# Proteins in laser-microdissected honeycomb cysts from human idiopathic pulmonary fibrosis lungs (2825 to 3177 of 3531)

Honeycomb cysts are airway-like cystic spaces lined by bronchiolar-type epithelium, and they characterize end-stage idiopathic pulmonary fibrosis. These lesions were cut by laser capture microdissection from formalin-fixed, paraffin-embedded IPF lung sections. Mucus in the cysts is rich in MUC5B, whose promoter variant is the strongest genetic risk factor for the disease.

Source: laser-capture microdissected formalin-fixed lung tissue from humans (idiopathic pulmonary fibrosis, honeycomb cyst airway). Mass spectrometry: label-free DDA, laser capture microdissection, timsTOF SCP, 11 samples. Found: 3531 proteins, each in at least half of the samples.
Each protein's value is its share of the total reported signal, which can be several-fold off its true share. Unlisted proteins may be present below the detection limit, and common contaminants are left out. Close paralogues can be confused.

rank	gene	accession	abundance (ppm)
2825	CAMP	P49913	18
2826	PTK2	Q05397	18
2827	STX18	Q9P2W9	18
2828	ABCC4	O15439	18
2829	SLC27A3	Q5K4L6	17
2830	LPCAT1	Q8NF37	17
2831	TRIP12	Q14669	17
2832	AGPAT3	Q9NRZ7	17
2833	CTNNBL1	Q8WYA6	17
2834	DMKN	Q6E0U4	17
2835	SULT2B1	O00204	17
2836	CREB1	P16220	17
2837	LAMTOR2	Q9Y2Q5	17
2838	PAWR	Q96IZ0	17
2839	MPI	P34949	17
2840	HRAS	P01112	17
2841	GCA	P28676	17
2842	PEX19	P40855	17
2843	INF2	Q27J81	17
2844	NAT14	Q8WUY8	17
2845	NECTIN2	Q92692	17
2846	LRRFIP2	Q9Y608	17
2847	RIC8A	Q9NPQ8	17
2848	NDUFB3	O43676	17
2849	WDR38	Q5JTN6	17
2850	SQSTM1	Q13501	17
2851	VCAN	P13611	17
2852	MRPS15	P82914	17
2853	NEMF	O60524	17
2854	CSNK2B	P67870	17
2855	CSTF1	Q05048	17
2856	RHEB	Q15382	17
2857	MIX23	Q4VC31	17
2858	ERN2	Q76MJ5	17
2859	CLC	Q05315	17
2860	MUCL1	Q96DR8	17
2861	RETSAT	Q6NUM9	17
2862	MAP7D1	Q3KQU3	17
2863	DNAJC13	O75165	17
2864	DMTN	Q08495	17
2865	CHL1	O00533	17
2866	DNAL1	Q4LDG9	17
2867	LAMA5	O15230	17
2868	ATL2	Q8NHH9	17
2869	NHSL3	Q9P206	16
2870	SNRPGP15	A8MWD9	16
2871	SOD3	P08294	16
2872	ARL3	P36405	16
2873	PPP2R5D	Q14738	16
2874	CFAP44	Q96MT7	16
2875	AADAC	P22760	16
2876	GRPEL1	Q9HAV7	16
2877	ATP8B1	O43520	16
2878	DRC3	Q9H069	16
2879	PLG	P00747	16
2880	ABCC1	P33527	16
2881	MRI1	Q9BV20	16
2882	CDC42EP4	Q9H3Q1	16
2883	PRELP	P51888	16
2884	ADPGK	Q9BRR6	16
2885	MRPL21	Q7Z2W9	16
2886	VMA21	Q3ZAQ7	16
2887	MTREX	P42285	16
2888	BBS2	Q9BXC9	16
2889	SKIC8	Q9GZS3	16
2890	RAE1	P78406	16
2891	CA6	P23280	16
2892	SEC24A	O95486	16
2893	CHI3L1	P36222	16
2894	ABR	Q12979	16
2895	WASHC4	Q2M389	16
2896	ZCCHC8	Q6NZY4	16
2897	TOP2B	Q02880	16
2898	DUSP3	P51452	16
2899	CLCC1	Q96S66	16
2900	VAV1	P15498	16
2901	UBE2K	P61086	16
2902	AASS	Q9UDR5	16
2903	BDH1	Q02338	16
2904	WDR35	Q9P2L0	16
2905	ACTA1	P68133	16
2906	SPON1	Q9HCB6	16
2907	GOLPH3L	Q9H4A5	16
2908	PGM5	Q15124	16
2909	THOC1	Q96FV9	16
2910	LIMS1	P48059	16
2911	DNAI7	Q6TDU7	16
2912	UFSP2	Q9NUQ7	16
2913	OTUD4	Q01804	16
2914	DSC2	Q02487	16
2915	CCDC9	Q9Y3X0	16
2916	AP1G2	O75843	16
2917	IRF6	O14896	16
2918	IGHG4	P01861	16
2919	ITGAV	P06756	15
2920	UBE4A	Q14139	15
2921	CADM1	Q9BY67	15
2922	LSM12	Q3MHD2	15
2923	IFI30	P13284	15
2924	DUSP14	O95147	15
2925	CEP170B	Q9Y4F5	15
2926	TAPT1	Q6NXT6	15
2927	TXNRD2	Q9NNW7	15
2928	TUFT1	Q9NNX1	15
2929	SLC44A1	Q8WWI5	15
2930	CEP131	Q9UPN4	15
2931	DNAJC11	Q9NVH1	15
2932	IGKV3D-20	A0A0C4DH25	15
2933	AGPAT2	O15120	15
2934	MRPL43	Q8N983	15
2935	PSIP1	O75475	15
2936	GGA2	Q9UJY4	15
2937	DCDC2B	A2VCK2	15
2938	ITPA	Q9BY32	15
2939	RSU1	Q15404	15
2940	FSCN1	Q16658	15
2941	HLA-DPA1	P20036	15
2942	STX10	O60499	15
2943	GSTA3	Q16772	15
2944	EXOSC2	Q13868	15
2945	SUPT6H	Q7KZ85	15
2946	CCS	O14618	15
2947	MRPS7	Q9Y2R9	15
2948	VPS35L	Q7Z3J2	15
2949	DHRS3	O75911	15
2950	PNPLA6	Q8IY17	15
2951	ZFPL1	O95159	15
2952	RPL36AL	Q969Q0	15
2953	SNU13	P55769	15
2954	ERAP2	Q6P179	15
2955	TCOF1	Q13428	15
2956	CAMK1D	Q8IU85	15
2957	ERBB2	P04626	15
2958	SCGB2A2	Q13296	14
2959	RIPK1	Q13546	14
2960	TBC1D15	Q8TC07	14
2961	RPS27L	Q71UM5	14
2962	MYL9	P24844	14
2963	SUGP2	Q8IX01	14
2964	CFAP70	Q5T0N1	14
2965	KPNA4	O00629	14
2966	IGKV3D-15	A0A087WSY6	14
2967	NUP160	Q12769	14
2968	CLDN4	O14493	14
2969	RBM26	Q5T8P6	14
2970	PAIP1	Q9H074	14
2971	NRAS	P01111	14
2972	CLPB	Q9H078	14
2973	UBL4A	P11441	14
2974	CFI	P05156	14
2975	MRPL24	Q96A35	14
2976	NCBP3	Q53F19	14
2977	CIMIP5	Q96LR7	14
2978	CRKL	P46109	14
2979	PBDC1	Q9BVG4	14
2980	TNS1	Q9HBL0	14
2981	NPLOC4	Q8TAT6	14
2982	TIMP1	P01033	14
2983	SPNS1	Q9H2V7	14
2984	RAVER1	Q8IY67	14
2985	DNAJB12	Q9NXW2	14
2986	RPLP1	P05386	14
2987	ARPC5L	Q9BPX5	14
2988	ANK1	P16157	14
2989	ABLIM1	O14639	14
2990	BCKDHB	P21953	14
2991	NUP62	P37198	14
2992	SELENOH	Q8IZQ5	14
2993	IGHV5-51	A0A0C4DH38	14
2994	CFAP251	Q8TBY9	14
2995	APOB	P04114	14
2996	LIMCH1	Q9UPQ0	14
2997	CFAP276	Q5T5A4	14
2998	DPP9	Q86TI2	14
2999	NUFIP2	Q7Z417	14
3000	IKBKG	Q9Y6K9	14
3001	ACTBL2	Q562R1	14
3002	TIMM8B	Q9Y5J9	14
3003	RGN	Q15493	14
3004	PTPN13	Q12923	14
3005	DPT	Q07507	14
3006	CYB5R2	Q6BCY4	13
3007	EIF2B1	Q14232	13
3008	SLC1A5	Q15758	13
3009	NDUFB9	Q9Y6M9	13
3010	UMPS	P11172	13
3011	DBR1	Q9UK59	13
3012	GOLGA1	Q92805	13
3013	NPC1	O15118	13
3014	RFX2	P48378	13
3015	WASH3P	C4AMC7	13
3016	MRPS28	Q9Y2Q9	13
3017	MAPK14	Q16539	13
3018	HVCN1	Q96D96	13
3019	SDF2L1	Q9HCN8	13
3020	ADNP	Q9H2P0	13
3021	ZSCAN18	Q8TBC5	13
3022	PSPH	P78330	13
3023	CLUH	O75153	13
3024	CARM1	Q86X55	13
3025	RAB43	Q86YS6	13
3026	HAT1	O14929	13
3027	TRIM21	P19474	13
3028	NFU1	Q9UMS0	13
3029	TWF2	Q6IBS0	13
3030	SUPT4H1	P63272	13
3031	NBN	O60934	13
3032	GATAD2A	Q86YP4	13
3033	APOC3	P02656	13
3034	COL11A1	P12107	13
3035	SCAMP4	Q969E2	13
3036	ABRAXAS2	Q15018	13
3037	GNA14	O95837	13
3038	SF3B5	Q9BWJ5	13
3039	STAMBP	O95630	13
3040	PPWD1	Q96BP3	13
3041	DCTN4	Q9UJW0	13
3042	MGAT1	P26572	13
3043	CBR4	Q8N4T8	13
3044	CFAP263	Q9H0I3	13
3045	ITPRID2	P28290	13
3046	GIGYF2	Q6Y7W6	13
3047	MICAL1	Q8TDZ2	13
3048	SH3BP1	Q9Y3L3	13
3049	PKP2	Q99959	13
3050	PIR	O00625	13
3051	FXR2	P51116	13
3052	SLC39A11	Q8N1S5	13
3053	USE1	Q9NZ43	13
3054	PROM2	Q8N271	13
3055	DYNC2I1	Q8WVS4	13
3056	PLEKHA7	Q6IQ23	13
3057	PPP1R14C	Q8TAE6	13
3058	MRPL11	Q9Y3B7	13
3059	SUOX	P51687	13
3060	PAM	P19021	13
3061	DARS2	Q6PI48	13
3062	ATP1B3	P54709	13
3063	MB	P02144	13
3064	DYNLT2B	Q8WW35	13
3065	RRAS2	P62070	13
3066	STRN3	Q13033	13
3067	CLIC5	Q9NZA1	12
3068	RABAC1	Q9UI14	12
3069	ABCB8	Q9NUT2	12
3070	IL37	Q9NZH6	12
3071	WDR47	O94967	12
3072	XPNPEP3	Q9NQH7	12
3073	AARSD1	Q9BTE6	12
3074	PPFIA1	Q13136	12
3075	BCAS2	O75934	12
3076	TATDN1	Q6P1N9	12
3077	CPM	P14384	12
3078	SORT1	Q99523	12
3079	MMP9	P14780	12
3080	ENOPH1	Q9UHY7	12
3081	ZNF207	O43670	12
3082	IGHV3-64D	A0A0J9YX35	12
3083	NSDHL	Q15738	12
3084	PHF5A	Q7RTV0	12
3085	ANKRD45	Q5TZF3	12
3086	PLEKHF1	Q96S99	12
3087	CFAP410	O43822	12
3088	MTX1	Q13505	12
3089	ATP6AP2	O75787	12
3090	EXOSC3	Q9NQT5	12
3091	THOC7	Q6I9Y2	12
3092	CLNS1A	P54105	12
3093	MRPS25	P82663	12
3094	MRPL4	Q9BYD3	12
3095	TGOLN2	O43493	12
3096	FABP3	P05413	12
3097	LAMC1	P11047	12
3098	FMO5	P49326	12
3099	RAC2	P15153	12
3100	HERC4	Q5GLZ8	12
3101	ACYP2	P14621	12
3102	FBP2	O00757	12
3103	CAMSAP3	Q9P1Y5	12
3104	SLC35F6	Q8N357	12
3105	DECR2	Q9NUI1	12
3106	DCAKD	Q8WVC6	12
3107	MRPS18A	Q9NVS2	12
3108	HYI	Q5T013	12
3109	PLRG1	O43660	12
3110	DTX3L	Q8TDB6	12
3111	OCC1	Q8TAD7	12
3112	CFAP210	Q0VFZ6	12
3113	CLIC3	O95833	12
3114	TMEM165	Q9HC07	12
3115	ALOX5	P09917	12
3116	RAB34	Q9BZG1	12
3117	GPHN	Q9NQX3	12
3118	RIBC1	Q8N443	12
3119	NCBP2	P52298	12
3120	GLA	P06280	11
3121	SLC3A2	P08195	11
3122	SEC14L3	Q9UDX4	11
3123	PPP1CC	P36873	11
3124	CDHR3	Q6ZTQ4	11
3125	RBMS1	P29558	11
3126	DLGAP4	Q9Y2H0	11
3127	NELFB	Q8WX92	11
3128	CASP1	P29466	11
3129	HDHD5	Q9BXW7	11
3130	HSPB6	O14558	11
3131	PRPF4	O43172	11
3132	SPEF1	Q9Y4P9	11
3133	CELF2	O95319	11
3134	PPP4R2	Q9NY27	11
3135	WDFY1	Q8IWB7	11
3136	CFAP95	Q5VTT2	11
3137	RAP2B	P61225	11
3138	ANKRD65	E5RJM6	11
3139	RNF40	O75150	11
3140	SPRYD4	Q8WW59	11
3141	EPB41L3	Q9Y2J2	11
3142	SLC35E1	Q96K37	11
3143	POLR2H	P52434	11
3144	SDCBP	O00560	11
3145	TMEM87A	Q8NBN3	11
3146	RP2	O75695	11
3147	RAB23	Q9ULC3	11
3148	IL18	Q14116	11
3149	PRPF38A	Q8NAV1	11
3150	C1QC	P02747	11
3151	GTPBP1	O00178	11
3152	PAK4	O96013	11
3153	ALG9	Q9H6U8	11
3154	RNASE2	P10153	11
3155	TUSC3	Q13454	11
3156	ABCB10	Q9NRK6	11
3157	ANP32E	Q9BTT0	11
3158	UBE2L6	O14933	11
3159	DENND10P1	Q6NSW5	11
3160	RCN2	Q14257	11
3161	DHX29	Q7Z478	11
3162	KDM3B	Q7LBC6	11
3163	SYK	P43405	11
3164	IGF1R	P08069	11
3165	GNG2	P59768	11
3166	PFDN5	Q99471	11
3167	RAB4B	P61018	11
3168	IFT52	Q9Y366	11
3169	ARAP1	Q96P48	11
3170	CCDC43	Q96MW1	11
3171	CUL4B	Q13620	11
3172	PPP4R1	Q8TF05	11
3173	NCOR1	O75376	11
3174	TIPRL	O75663	11
3175	CELF1	Q92879	11
3176	AAR2	Q9Y312	11
3177	AK9	Q5TCS8	10